Eukaryotic translation initiation factor 2 subunit 2 (eIF2beta), Drosophila melanogaster

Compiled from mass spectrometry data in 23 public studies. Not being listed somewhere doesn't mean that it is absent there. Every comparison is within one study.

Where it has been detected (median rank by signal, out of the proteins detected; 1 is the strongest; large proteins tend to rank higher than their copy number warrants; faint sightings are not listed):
* testis; #650 of 5700 (1 study)
* S2R+ cells; #590 of 4200 (1 study)
* larva; #690 of 5100 (2 studies, 280 to 1100)
* embryo; #400 of 1600 (1 study)
* prepupa; #830 of 6900 (1 study)
* whole body; #590 of 3100 (3 studies, 570 to 1100)
* preblastoderm embryo extract; #540 of 2500 (1 study)
* S2 cells (Drosophila melanogaster with Cricket paralysis virus); #520 of 1400 (1 study)
* S2 cells; #540 of 1400 (1 study)
* head; #1100 of 4600 (4 studies, 390 to 1900)
* midgut; #800 of 2400 (1 study)
* male accessory gland; #670 of 1500 (1 study)
* trachea; #490 of 700 (1 study)
* flight muscle; #1100 of 2200 (1 study)
* female reproductive tract; #1100 of 1700 (1 study)

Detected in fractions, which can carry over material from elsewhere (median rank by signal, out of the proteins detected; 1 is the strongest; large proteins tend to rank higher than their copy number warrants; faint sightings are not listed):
* L2-4 cells, chromatin; #140 of 3400 (1 study)
* L2-4 cells, final pellet; #260 of 3300 (1 study)
* L2-4 cells, cytoplasm; #400 of 3300 (1 study)
* L2-4 cells, soluble nuclear extract; #440 of 3800 (1 study)
* L2-4 cells, membranes; #510 of 3900 (1 study)
* embryo, nucleus; #520 of 3600 (1 study)
* S2 cells, lipid droplets; #630 of 4100 (1 study)

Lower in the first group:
* POLγ exonuclease-deficient mtDNA mutator vs tamas wild-type control — fat body of third instar Drosophila melanogaster larvae — 1.5x (n=4)
* P. entomophila infection (16 h) vs uninfected — dissected guts of adult female Drosophila melanogaster — 1.6x (n=5)

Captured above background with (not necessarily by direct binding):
* cytosolic V5-TurboID vs lacZ without TurboID — NeutrAvidin pull-downs of biotinylated proteins from fat body of Drosophila melanogaster larvae 6 h after wing imaginal disc ablation — 16x (n=3)
* cytosolic V5-TurboID vs lacZ without TurboID — NeutrAvidin pull-downs of biotinylated proteins from fat body of Drosophila melanogaster larvae 0 h after wing imaginal disc ablation — 4.9x (n=3)
* Cmb:GFP with GFP nanobody-TurboID vs flies without Cmb:GFP — streptavidin pull-downs from testes lysates of Drosophila expressing GFP nanobody-TurboID — 3.3x (n=3)